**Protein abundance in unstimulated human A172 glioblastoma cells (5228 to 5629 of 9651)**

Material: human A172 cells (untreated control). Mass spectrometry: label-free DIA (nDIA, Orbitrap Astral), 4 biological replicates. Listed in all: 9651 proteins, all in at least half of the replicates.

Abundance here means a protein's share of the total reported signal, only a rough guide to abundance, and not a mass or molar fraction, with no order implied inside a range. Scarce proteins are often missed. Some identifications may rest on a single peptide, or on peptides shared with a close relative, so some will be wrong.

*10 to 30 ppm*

| Gene | Protein name |
| --- | --- |
| ABHD5 | 1-acylglycerol-3-phosphate O-acyltransferase ABHD5 |
| ABL2 | Tyrosine-protein kinase ABL2 |
| ACAD11 | Acyl-CoA dehydrogenase family member 11 |
| ACOX3 | Peroxisomal acyl-coenzyme A oxidase 3 |
| ADO | 2-aminoethanethiol dioxygenase |
| ADPRM | Manganese-dependent ADP-ribose/CDP-alcohol diphosphatase |
| AKAP1 | A-kinase anchor protein 1, mitochondrial |
| ALKBH6 | Probable RNA/DNA demethylase ALKBH6 |
| ALMS1 | Centrosome-associated protein ALMS1 |
| ANKRD50 | Ankyrin repeat domain-containing protein 50 |
| APOBEC3C | DNA dC->dU-editing enzyme APOBEC-3C |
| ARAP3 | Arf-GAP with Rho-GAP domain, ANK repeat and PH domain-containing protein 3 |
| ARHGEF10L | Rho guanine nucleotide exchange factor 10-like protein |
| ARL15 | ADP-ribosylation factor-like protein 15 |
| ARL5B | ADP-ribosylation factor-like protein 5B |
| ARMH3 | Armadillo-like helical domain-containing protein 3 |
| ARRB2 | Beta-arrestin-2 |
| ARSB | Arylsulfatase B |
| ASAP2 | Arf-GAP with SH3 domain, ANK repeat and PH domain-containing protein 2 |
| ASB9 | Ankyrin repeat and SOCS box protein 9 |
| ASMTL | Probable bifunctional dTTP/UTP pyrophosphatase/methyltransferase protein |
| ATE1 | Arginyl-tRNA--protein transferase 1 |
| ATR | Serine/threonine-protein kinase ATR |
| BAK1 | Bcl-2 homologous antagonist/killer |
| BLTP3A | Bridge-like lipid transfer protein family member 3A |
| BORCS6 | BLOC-1-related complex subunit 6 |
| BRAF | Serine/threonine-protein kinase B-raf |
| BRD2 | Bromodomain-containing protein 2 |
| BRD7 | Bromodomain-containing protein 7 |
| BRD8 | Bromodomain-containing protein 8 |
| BRIP1 | Fanconi anemia group J protein |
| BRMS1L | Breast cancer metastasis-suppressor 1-like protein |
| BUB1B | Mitotic checkpoint serine/threonine-protein kinase BUB1 beta |
| BUD31 | Protein BUD31 homolog |
| C19orf25 | UPF0449 protein C19orf25 |
| C1D | Nuclear nucleic acid-binding protein C1D |
| C1GALT1 | Glycoprotein-N-acetylgalactosamine 3-beta-galactosyltransferase 1 |
| C1GALT1C1 | C1GALT1-specific chaperone 1 |
| C1orf50 | Uncharacterized protein C1orf50 |
| C2CD4C | C2 calcium-dependent domain-containing protein 4C |
| C2orf69 | Mitochondrial protein C2orf69 |
| CACUL1 | CDK2-associated and cullin domain-containing protein 1 |
| CADM1 | Cell adhesion molecule 1 |
| CALCOCO1 | Calcium-binding and coiled-coil domain-containing protein 1 |
| CALCOCO2 | Calcium-binding and coiled-coil domain-containing protein 2 |
| CAPN15 | Calpain-15 |
| CCDC144CP | Putative coiled-coil domain-containing protein 144C |
| CCDC66 | Coiled-coil domain-containing protein 66 |
| CCDC92 | Coiled-coil domain-containing protein 92 |
| CCM2 | Cerebral cavernous malformations 2 protein |
| CCN2 | CCN family member 2 |
| CCNA2 | Cyclin-A2 |
| CD55 | Complement decay-accelerating factor |
| CD58 | Lymphocyte function-associated antigen 3 |
| CDC20 | Cell division cycle protein 20 homolog |
| CDC42EP2 | Cdc42 effector protein 2 |
| CDK13 | Cyclin-dependent kinase 13 |
| CDKN2AIPNL | CDKN2AIP N-terminal-like protein |
| CDR2 | Cerebellar degeneration-related protein 2 |
| CDR2L | Cerebellar degeneration-related protein 2-like |
| CENPC | Centromere protein C |
| CENPX | Centromere protein X |
| CEP41 | Centrosomal protein of 41 kDa |
| CERS6 | Ceramide synthase 6 |
| CFAP91 | Cilia- and flagella-associated protein 91 |
| CIAO3 | Cytosolic iron-sulfur assembly component 3 |
| CLCN2 | Chloride channel protein 2 |
| CMC2 | COX assembly mitochondrial protein 2 homolog |
| CNBP | CCHC-type zinc finger nucleic acid binding protein |
| COA7 | Cytochrome c oxidase assembly factor 7 |
| COL3A1 | Collagen alpha-1(III) chain |
| COL7A1 | Collagen alpha-1(VII) chain |
| COQ8B | Atypical kinase COQ8B, mitochondrial |
| CTDNEP1 | CTD nuclear envelope phosphatase 1 |
| CTDSP1 | Carboxy-terminal domain RNA polymerase II polypeptide A small phosphatase 1 |
| CTU1 | Cytoplasmic tRNA 2-thiolation protein 1 |
| CYHR1 | Cysteine and histidine-rich protein 1 |
| CYLD | Ubiquitin carboxyl-terminal hydrolase CYLD |
| DAGLB | Diacylglycerol lipase-beta |
| DCP1A | mRNA-decapping enzyme 1A |
| DDX28 | Probable ATP-dependent RNA helicase DDX28 |
| DIAPH2 | Protein diaphanous homolog 2 |
| DIRAS1 | GTP-binding protein Di-Ras1 |
| DKK1 | Dickkopf-related protein 1 |
| DLGAP2 | Disks large-associated protein 2 |
| DOCK10 | Dedicator of cytokinesis protein 10 |
| DTX3 | Probable E3 ubiquitin-protein ligase DTX3 |
| DUS1L | tRNA-dihydrouridine(16/17) synthase [NAD(P)(+)]-like |
| DVL1 | Segment polarity protein dishevelled homolog DVL-1 |
| DYM | Dymeclin |
| DYNLT2B | Dynein light chain Tctex-type protein 2B |
| E2F5 | Transcription factor E2F5 |
| ECT2 | Protein ECT2 |
| EDEM3 | ER degradation-enhancing alpha-mannosidase-like protein 3 |
| ELAC1 | Zinc phosphodiesterase ELAC protein 1 |
| ELOA | Elongin-A |
| EMC6 | ER membrane protein complex subunit 6 |
| EMSY | BRCA2-interacting transcriptional repressor EMSY |
| EOGT | EGF domain-specific O-linked N-acetylglucosamine transferase |
| EPAS1 | Endothelial PAS domain-containing protein 1 |
| EPB41 | Protein 4.1 |
| EPC2 | Enhancer of polycomb homolog 2 |
| EPHB2 | Ephrin type-B receptor 2 |
| EPS8 | Epidermal growth factor receptor kinase substrate 8 |
| EZH2 | Histone-lysine N-methyltransferase EZH2 |
| FAM120B | Constitutive coactivator of peroxisome proliferator-activated receptor gamma |
| FAM120C | Constitutive coactivator of PPAR-gamma-like protein 2 |
| FAM171A2 | Protein FAM171A2 |
| FAM234A | Protein FAM234A |
| FAT1 | Protocadherin Fat 1 |
| FBXO21 | F-box only protein 21 |
| FBXW9 | F-box/WD repeat-containing protein 9 |
| FLCN | Folliculin |
| FMC1 | Protein FMC1 homolog |
| FMN2 | Formin-2 |
| FRMD8 | FERM domain-containing protein 8 |
| G6PC3 | Glucose-6-phosphatase 3 |
| GBP3 | Guanylate-binding protein 3 |
| GDF15 | Growth/differentiation factor 15 |
| GFER | FAD-linked sulfhydryl oxidase ALR |
| GFOD2 | Glucose-fructose oxidoreductase domain-containing protein 2 |
| GGA3 | ADP-ribosylation factor-binding protein GGA3 |
| GMIP | GEM-interacting protein |
| GNG10 | Guanine nucleotide-binding protein G(I)/G(S)/G(O) subunit gamma-10 |
| GNG2 | Guanine nucleotide-binding protein G(I)/G(S)/G(O) subunit gamma-2 |
| GPALPP1 | GPALPP motifs-containing protein 1 |
| GPN3 | GPN-loop GTPase 3 |
| GPR108 | Protein GPR108 |
| GPRIN1 | G protein-regulated inducer of neurite outgrowth 1 |
| GSTM1 | Glutathione S-transferase Mu 1 |
| GSTT1 | Glutathione S-transferase theta-1 |
| GTF2H1 | General transcription factor IIH subunit 1 |
| GULP1 | PTB domain-containing engulfment adapter protein 1 |
| HDDC3 | Guanosine-3',5'-bis(diphosphate) 3'-pyrophosphohydrolase MESH1 |
| HELB | DNA helicase B |
| HMG20B | SWI/SNF-related matrix-associated actin-dependent regulator of chromatin subfamily E member 1-related |
| HMGN4 | High mobility group nucleosome-binding domain-containing protein 4 |
| HPS5 | BLOC-2 complex member HPS5 |
| HS2ST1 | Heparan sulfate 2-O-sulfotransferase 1 |
| IDS | Iduronate 2-sulfatase |
| IFIT3 | Interferon-induced protein with tetratricopeptide repeats 3 |
| IFT122 | Intraflagellar transport protein 122 homolog |
| INO80 | Chromatin-remodeling ATPase INO80 |
| INTS15 | Integrator complex subunit 15 |
| IQSEC2 | IQ motif and SEC7 domain-containing protein 2 |
| ISCU | Iron-sulfur cluster assembly enzyme ISCU |
| KCMF1 | E3 ubiquitin-protein ligase KCMF1 |
| KDELR1 | ER lumen protein-retaining receptor 1 |
| KDM4B | Lysine-specific demethylase 4B |
| KDM6B | Lysine-specific demethylase 6B |
| KIF1A | Kinesin-like protein KIF1A |
| KMT5A | N-lysine methyltransferase KMT5A |
| KTI12 | Protein KTI12 homolog |
| L2HGDH | L-2-hydroxyglutarate dehydrogenase, mitochondrial |
| LAMB2 | Laminin subunit beta-2 |
| LAMC3 | Laminin subunit gamma-3 |
| LIMS2 | LIM and senescent cell antigen-like-containing domain protein 2 |
| LIN37 | Protein lin-37 homolog |
| LONRF3 | LON peptidase N-terminal domain and RING finger protein 3 |
| LRCH4 | Leucine-rich repeat and calponin homology domain-containing protein 4 |
| LRRC41 | Leucine-rich repeat-containing protein 41 |
| LRRC8E | Volume-regulated anion channel subunit LRRC8E |
| MAD2L1BP | MAD2L1-binding protein |
| MAGEA10 | Melanoma-associated antigen 10 |
| MAGED1 | Melanoma-associated antigen D1 |
| MAN1A2 | Mannosyl-oligosaccharide 1,2-alpha-mannosidase IB |
| MAP2 | Microtubule-associated protein 2 |
| MAP2K7 | Dual specificity mitogen-activated protein kinase kinase 7 |
| MAP3K3 | Mitogen-activated protein kinase kinase kinase 3 |
| MAPDA | N6-Methyl-AMP deaminase |
| MAPT | Microtubule-associated protein tau |
| MAST2 | Microtubule-associated serine/threonine-protein kinase 2 |
| MECR | Enoyl-[acyl-carrier-protein] reductase, mitochondrial |
| MED22 | Mediator of RNA polymerase II transcription subunit 22 |
| METTL1 | tRNA (guanine-N(7)-)-methyltransferase |
| MEX3B | RNA-binding protein MEX3B |
| MFGE8 | Lactadherin |
| MFSD5 | Molybdate-anion transporter |
| MGAT4B | Alpha-1,3-mannosyl-glycoprotein 4-beta-N-acetylglucosaminyltransferase B |
| MGME1 | Mitochondrial genome maintenance exonuclease 1 |
| MIA2 | Melanoma inhibitory activity protein 2 |
| MICOS13 | MICOS complex subunit MIC13 |
| MICU2 | Calcium uptake protein 2, mitochondrial |
| MINDY3 | Ubiquitin carboxyl-terminal hydrolase MINDY-3 |
| MIS12 | Protein MIS12 homolog |
| MMADHC | Cobalamin trafficking protein CblD |
| MRPS14 | Small ribosomal subunit protein uS14m |
| MRPS18B | Small ribosomal subunit protein mS40 |
| MSRB2 | Methionine-R-sulfoxide reductase B2, mitochondrial |
| MT-ND3 | NADH-ubiquinone oxidoreductase chain 3 |
| MTFR1L | Mitochondrial fission regulator 1-like |
| MTHFSD | Methenyltetrahydrofolate synthase domain-containing protein |
| MTIF2 | Translation initiation factor IF-2, mitochondrial |
| MYH4 | Myosin-4 |
| MYO19 | Unconventional myosin-XIX |
| MZT2A | Mitotic-spindle organizing protein 2A |
| NAF1 | H/ACA ribonucleoprotein complex non-core subunit NAF1 |
| NAGA | Alpha-N-acetylgalactosaminidase |
| NDUFAF5 | Arginine-hydroxylase NDUFAF5, mitochondrial |
| NEMP1 | Nuclear envelope integral membrane protein 1 |
| NEPRO | Nucleolus and neural progenitor protein |
| NFIX | Nuclear factor 1 X-type |
| NISCH | Nischarin |
| NKTR | NK-tumor recognition protein |
| NMNAT1 | Nicotinamide/nicotinic acid mononucleotide adenylyltransferase 1 |
| NOCT | Nocturnin |
| NOL4L | Nucleolar protein 4-like |
| NOM1 | Nucleolar MIF4G domain-containing protein 1 |
| NR3C1 | Glucocorticoid receptor |
| NSL1 | Kinetochore-associated protein NSL1 homolog |
| NSUN5 | 28S rRNA (cytosine-C(5))-methyltransferase |
| NTAN1 | Protein N-terminal asparagine amidohydrolase |
| NXN | Nucleoredoxin |
| ODR4 | Protein odr-4 homolog |
| OFD1 | Centriole and centriolar satellite protein OFD1 |
| OLFML3 | Olfactomedin-like protein 3 |
| OS9 | Protein OS-9 |
| OXNAD1 | Oxidoreductase NAD-binding domain-containing protein 1 |
| OXSM | 3-oxoacyl-[acyl-carrier-protein] synthase, mitochondrial |
| PAFAH2 | Platelet-activating factor acetylhydrolase 2, cytoplasmic |
| PARP12 | Protein mono-ADP-ribosyltransferase PARP12 |
| PBX2 | Pre-B-cell leukemia transcription factor 2 |
| PCNT | Pericentrin |
| PDF | Peptide deformylase, mitochondrial |
| PDXP | Chronophin |
| PDZD8 | PDZ domain-containing protein 8 |
| PEAK1 | Inactive tyrosine-protein kinase PEAK1 |
| PFKFB4 | 6-phosphofructo-2-kinase/fructose-2,6-bisphosphatase 4 |
| PHACTR4 | Phosphatase and actin regulator 4 |
| PHF3 | PHD finger protein 3 |
| PI4K2B | Phosphatidylinositol 4-kinase type 2-beta |
| PI4KB | Phosphatidylinositol 4-kinase beta |
| PIAS2 | E3 SUMO-protein ligase PIAS2 |
| PID1 | PTB-containing, cubilin and LRP1-interacting protein |
| PIEZO2 | Piezo-type mechanosensitive ion channel component 2 |
| PLAAT3 | Phospholipase A and acyltransferase 3 |
| PLD1 | Phospholipase D1 |
| PLGRKT | Plasminogen receptor (KT) |
| PLSCR3 | Phospholipid scramblase 3 |
| PLXDC2 | Plexin domain-containing protein 2 |
| PLXND1 | Plexin-D1 |
| PMS1 | PMS1 protein homolog 1 |
| PMS2P11 | Putative postmeiotic segregation increased 2-like protein 11 |
| PNKD | Probable thioesterase PNKD |
| PNMA1 | Paraneoplastic antigen Ma1 |
| POLB | DNA polymerase beta |
| POLE | DNA polymerase epsilon catalytic subunit A |
| POLR3B | DNA-directed RNA polymerase III subunit RPC2 |
| POLR3D | DNA-directed RNA polymerase III subunit RPC4 |
| POLR3K | DNA-directed RNA polymerase III subunit RPC10 |
| POMP | Proteasome maturation protein |
| PPIL2 | RING-type E3 ubiquitin-protein ligase PPIL2 |
| PPP2R3A | Serine/threonine-protein phosphatase 2A regulatory subunit B'' subunit alpha |
| PRDM10 | PR domain zinc finger protein 10 |
| PREPL | Prolyl endopeptidase-like |
| PRKAR1B | cAMP-dependent protein kinase type I-beta regulatory subunit |
| PRKD1 | Serine/threonine-protein kinase D1 |
| PRKD2 | Serine/threonine-protein kinase D2 |
| PRKRIP1 | PRKR-interacting protein 1 |
| PRMT7 | Protein arginine N-methyltransferase 7 |
| PRRC2B | Protein PRRC2B |
| PTPRA | Receptor-type tyrosine-protein phosphatase alpha |
| PTPRK | Receptor-type tyrosine-protein phosphatase kappa |
| RAB29 | Ras-related protein Rab-7L1 |
| RAB30 | Ras-related protein Rab-30 |
| RABEPK | Rab9 effector protein with kelch motifs |
| RANBP10 | Ran-binding protein 10 |
| RAPGEF6 | Rap guanine nucleotide exchange factor 6 |
| RASA2 | Ras GTPase-activating protein 2 |
| RASAL2 | Ras GTPase-activating protein nGAP |
| RBIS | Ribosomal biogenesis factor |
| RBM24 | RNA-binding protein 24 |
| RBMS3 | RNA-binding motif, single-stranded-interacting protein 3 |
| RBSN | Rabenosyn-5 |
| RC3H1 | Roquin-1 |
| RCCD1 | RCC1 domain-containing protein 1 |
| REEP6 | Receptor expression-enhancing protein 6 |
| RFK | Riboflavin kinase |
| RFX3 | Transcription factor RFX3 |
| RFX5 | DNA-binding protein RFX5 |
| RHBDF1 | Inactive rhomboid protein 1 |
| RHBDF2 | Inactive rhomboid protein 2 |
| RICTOR | Rapamycin-insensitive companion of mTOR |
| RIGI | Antiviral innate immune response receptor RIG-I |
| RINT1 | RAD50-interacting protein 1 |
| RIOK2 | Serine/threonine-protein kinase RIO2 |
| RIPK2 | Receptor-interacting serine/threonine-protein kinase 2 |
| RMDN2 | Regulator of microtubule dynamics protein 2 |
| RMND5A | E3 ubiquitin-protein transferase RMND5A |
| RNASEH2C | Ribonuclease H2 subunit C |
| RNF126 | E3 ubiquitin-protein ligase RNF126 |
| RNF31 | E3 ubiquitin-protein ligase RNF31 |
| RNF5 | E3 ubiquitin-protein ligase RNF5 |
| RNGTT | mRNA-capping enzyme |
| RPUSD2 | Pseudouridylate synthase RPUSD2 |
| RSRC2 | Arginine/serine-rich coiled-coil protein 2 |
| RTKN | Rhotekin |
| RUFY3 | Protein RUFY3 |
| S100A3 | Protein S100-A3 |
| SARDH | Sarcosine dehydrogenase, mitochondrial |
| SCAMP4 | Secretory carrier-associated membrane protein 4 |
| SCO2 | Protein SCO2 homolog, mitochondrial |
| SDHAF4 | Succinate dehydrogenase assembly factor 4, mitochondrial |
| SELENOM | Selenoprotein M |
| SENP1 | Sentrin-specific protease 1 |
| SHKBP1 | SH3KBP1-binding protein 1 |
| SHPRH | E3 ubiquitin-protein ligase SHPRH |
| SIAE | Sialate O-acetylesterase |
| SIPA1 | Signal-induced proliferation-associated protein 1 |
| SIRPB1 | Signal-regulatory protein beta-1 |
| SIRT1 | NAD-dependent protein deacetylase sirtuin-1 |
| SLC15A4 | Solute carrier family 15 member 4 |
| SLC25A17 | Peroxisomal membrane protein PMP34 |
| SLC25A40 | Mitochondrial glutathione transporter SLC25A40 |
| SLC39A3 | Zinc transporter ZIP3 |
| SLC39A6 | Zinc transporter ZIP6 |
| SLC7A2 | Cationic amino acid transporter 2 |
| SLIT2 | Slit homolog 2 protein |
| SLMAP | Sarcolemmal membrane-associated protein |
| SMAD4 | Mothers against decapentaplegic homolog 4 |
| SMAD5 | Mothers against decapentaplegic homolog 5 |
| SMARCD3 | SWI/SNF-related matrix-associated actin-dependent regulator of chromatin subfamily D member 3 |
| SMC6 | Structural maintenance of chromosomes protein 6 |
| SMG5 | Nonsense-mediated mRNA decay factor SMG5 |
| SMG9 | Nonsense-mediated mRNA decay factor SMG9 |
| SPG7 | Mitochondrial inner membrane m-AAA protease component paraplegin |
| SREK1 | Splicing regulatory glutamine/lysine-rich protein 1 |
| STAT6 | Signal transducer and activator of transcription 6 |
| STBD1 | Starch-binding domain-containing protein 1 |
| STXBP4 | Syntaxin-binding protein 4 |
| STXBP6 | Syntaxin-binding protein 6 |
| SUCNR1 | Succinate receptor 1 |
| SV2A | Synaptic vesicle glycoprotein 2A |
| TAF12 | Transcription initiation factor TFIID subunit 12 |
| TAF2 | Transcription initiation factor TFIID subunit 2 |
| TAF7 | Transcription initiation factor TFIID subunit 7 |
| TAMM41 | Phosphatidate cytidylyltransferase, mitochondrial |
| TBC1D20 | TBC1 domain family member 20 |
| TBC1D22A | TBC1 domain family member 22A |
| TBC1D9 | TBC1 domain family member 9 |
| TDP1 | Tyrosyl-DNA phosphodiesterase 1 |
| TDRKH | Tudor and KH domain-containing protein |
| TEP1 | Telomerase protein component 1 |
| TFDP1 | Transcription factor Dp-1 |
| TGFBRAP1 | Transforming growth factor-beta receptor-associated protein 1 |
| THBS1 | Thrombospondin-1 |
| THBS3 | Thrombospondin-3 |
| THTPA | Thiamine-triphosphatase |
| TLK2 | Serine/threonine-protein kinase tousled-like 2 |
| TLR9 | Toll-like receptor 9 |
| TMEM128 | Transmembrane protein 128 |
| TMEM201 | Transmembrane protein 201 |
| TMEM38B | Trimeric intracellular cation channel type B |
| TMEM41B | Transmembrane protein 41B |
| TMEM50B | Transmembrane protein 50B |
| TMLHE | Trimethyllysine dioxygenase, mitochondrial |
| TNFAIP8L1 | Tumor necrosis factor alpha-induced protein 8-like protein 1 |
| TNRC6C | Trinucleotide repeat-containing gene 6C protein |
| TOR3A | Torsin-3A |
| TOX | Thymocyte selection-associated high mobility group box protein TOX |
| TRAFD1 | TRAF-type zinc finger domain-containing protein 1 |
| TRAPPC10 | Trafficking protein particle complex subunit 10 |
| TRAPPC13 | Trafficking protein particle complex subunit 13 |
| TRIM24 | Transcription intermediary factor 1-alpha |
| TRIM38 | E3 ubiquitin-protein ligase TRIM38 |
| TRIM5 | Tripartite motif-containing protein 5 |
| TRIOBP | TRIO and F-actin-binding protein |
| TRUB2 | Pseudouridylate synthase TRUB2, mitochondrial |
| TSPAN15 | Tetraspanin-15 |
| TSR3 | 18S rRNA aminocarboxypropyltransferase |
| TTC27 | Tetratricopeptide repeat protein 27 |
| TTC39C | Tetratricopeptide repeat protein 39C |
| TTN | Titin |
| TUBA8 | Tubulin alpha-8 chain |
| TUSC3 | Dolichyl-diphosphooligosaccharide--protein glycosyltransferase subunit TUSC3 |
| TUT4 | Terminal uridylyltransferase 4 |
| TXN2 | Thioredoxin, mitochondrial |
| UBTD2 | Ubiquitin domain-containing protein 2 |
| UCK1 | Uridine-cytidine kinase 1 |
| ULBP2 | UL16-binding protein 2 |
| UNK | RING finger protein unkempt homolog |
| UPF3B | Regulator of nonsense transcripts 3B |
| USP16 | Ubiquitin carboxyl-terminal hydrolase 16 |
| USP3 | Ubiquitin carboxyl-terminal hydrolase 3 |
| USP32 | Ubiquitin carboxyl-terminal hydrolase 32 |
| VANGL1 | Vang-like protein 1 |
| VEZF1 | Vascular endothelial zinc finger 1 |
| VPS13D | Intermembrane lipid transfer protein VPS13D |
| WDR62 | WD repeat-containing protein 62 |
| WDR81 | WD repeat-containing protein 81 |
| WWC2 | Protein WWC2 |
| WWP1 | NEDD4-like E3 ubiquitin-protein ligase WWP1 |
| XIAP | E3 ubiquitin-protein ligase XIAP |
| YEATS2 | YEATS domain-containing protein 2 |
| ZBED1 | E3 SUMO-protein ligase ZBED1 |
| ZCCHC9 | Zinc finger CCHC domain-containing protein 9 |
| ZFAND2B | AN1-type zinc finger protein 2B |
| ZFC3H1 | Zinc finger C3H1 domain-containing protein |
| ZNF281 | Zinc finger protein 281 |
| ZNF574 | Zinc finger protein 574 |
| ZNRF2 | E3 ubiquitin-protein ligase ZNRF2 |
| ZSWIM8 | Zinc finger SWIM domain-containing protein 8 |